== Staphylococcus aureus SAUSA300_0390 (Phage protein) ==

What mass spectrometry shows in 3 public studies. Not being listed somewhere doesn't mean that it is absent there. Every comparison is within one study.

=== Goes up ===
• Staphylococcus aureus USA300 Lac (JE2) cells; 6 µM L15 (5 h) vs DMSO: 1.9× (n=4)
• cells of Staphylococcus aureus USA300 LAC grown in TSB; 16 h vs 3 h of growth: 2.2× (n=4)
• Staphylococcus aureus JE2 (MRSA) cultures grown on agar; growth in milk vs growth on BHI: 1.9× (n=5)
• Staphylococcus aureus JE2 (MRSA) cultures grown on agar; growth in milk vs growth on bovine serum: 1.6× (n=5)